**CDC60 (Leucine--tRNA ligase, cytoplasmic) in Saccharomyces cerevisiae [P26637]**

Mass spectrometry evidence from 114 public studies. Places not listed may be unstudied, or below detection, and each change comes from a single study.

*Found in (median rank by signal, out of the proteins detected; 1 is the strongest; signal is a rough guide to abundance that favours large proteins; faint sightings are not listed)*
• cultured cells  #190 of 2700 (98 studies, middle half 99 to 280)
• colonies  #210 of 2500 (1 study)
• meiotic cells  #450 of 2600 (1 study)

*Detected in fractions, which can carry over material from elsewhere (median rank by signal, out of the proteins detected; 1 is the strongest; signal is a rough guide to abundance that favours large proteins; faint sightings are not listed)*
• cultured cells, soluble fraction  #120 of 2200 (4 studies, 62 to 200)
• cultured cells, insoluble fraction  #160 of 3000 (2 studies, 130 to 200)
• cultured cells, chromatin  #220 of 4300 (2 studies, 180 to 260)
• cultured cells, vacuoles  #120 of 1200 (3 studies, 110 to 440)
• cultured cells, cytosol  #210 of 2600 (1 study)
• cultured cells, polysome fraction F4  #130 of 810 (1 study)
• cultured cells, polysome fraction F3  #130 of 840 (1 study)
• cultured cells, polysome fraction F2 (disomes)  #140 of 920 (1 study)
• cultured cells, heavy polysome fraction F5  #130 of 680 (1 study)
• cultured cells, monosome fraction F1  #160 of 1000 (1 study)
• cultured cells, ribosomes  #370 of 1900 (1 study)
• cultured cells, 24,000 g pellet  #580 of 3400 (1 study)
• cultured cells, 12,000 g pellet  #600 of 3600 (1 study)
• cultured cells, 3,000 g pellet  #690 of 3900 (1 study)
• cultured cells, nucleus  #650 of 3400 (2 studies, 450 to 850)
• cultured cells, 1,000 g pellet  #720 of 3900 (1 study)
• cultured cells, 6,000 g pellet  #780 of 4000 (1 study)
• cultured cells, mitochondria  #1100 of 4100 (1 study)

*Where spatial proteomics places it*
• cytosol  yeast cells

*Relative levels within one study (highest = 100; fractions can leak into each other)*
• fractions of cultured cells: whole 100, crude membranes 14, carbonate-washed membranes 11, ER membranes, Rtn1 immunoisolation 6
• fractions of cultured cells: cytosol 100, 3,000 g pellet 25, 1,000 g pellet 22, 6,000 g pellet 20, down to 78,000 g pellet 6

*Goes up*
• Zeocin vs untreated, in wild-type cells, in chromatin fraction of alpha-factor G1-arrested Saccharomyces cerevisiae cells: 1.4-fold (n=3)
• desiccated and rehydrated soluble fraction vs total lysate, in clarified lysate of Saccharomyces cerevisiae BY4742 cells from log-phase culture: 1.7-fold (n=3)

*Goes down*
• tunicamycin (4 h) vs untreated, in wild-type Saccharomyces cerevisiae cells grown in SCD medium: 1.7-fold (n=4)
• 37 °C for 60 min vs 25 °C, wild type, in Saccharomyces cerevisiae cells: 1.5-fold (n=3)
• H2O2 (0.4 mM, 1 h) vs unstressed, eIF4G1-only strain, in Saccharomyces cerevisiae homogenic eIF4G1-only strain cells grown in SCD medium: 1.6-fold (n=4)
• 41°C for 4 h vs 25°C, in wild-type, in Saccharomyces cerevisiae BY4741 cells grown in YPD: 1.6-fold (n=3)
• ethanol vs glucose as carbon source, wild type, in Saccharomyces cerevisiae cells: 1.7-fold (n=4)

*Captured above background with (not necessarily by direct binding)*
• Phb2-FLAG pull-down vs untagged wild-type control, LDS elution, in anti-FLAG pull-downs from lysed mitochondria of Saccharomyces cerevisiae: quantified only in Phb2-FLAG (n=3)

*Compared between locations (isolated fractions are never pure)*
• pellet vs supernatant fraction, unstressed, in high-speed sedimentation fractions of cross-linked lysate of Saccharomyces cerevisiae cells expressing Myc-tagged Tpk3: 10-fold lower (n=3)
• Elo3-isolated ER membranes vs whole cell lysate, in Saccharomyces cerevisiae cells expressing Elo3 bait grown in SCD complete medium: 5.1-fold lower (n=3)
• Rtn1-isolated ER membranes vs whole cell lysate, in Saccharomyces cerevisiae cells expressing Rtn1 bait grown in SCD complete medium: 4.7-fold lower (n=3)

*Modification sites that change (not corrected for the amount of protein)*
• T142 phosphorylation (P26637): rapamycin for 1 h vs untreated, in npr1 deletion cells, in Saccharomyces cerevisiae cells grown in synthetic dextrose complete medium: 2.2-fold higher (n=3)
• T142 phosphorylation (P26637): nitrogen starvation vs exponential growth, wild type, in Saccharomyces cerevisiae wild-type cells grown in synthetic dextrose complete medium: 1.8-fold higher (n=6)
• T142 phosphorylation (P26637): starvation vs exponential growth, in Saccharomyces cerevisiae BY4741 cells: 22-fold higher (n=2)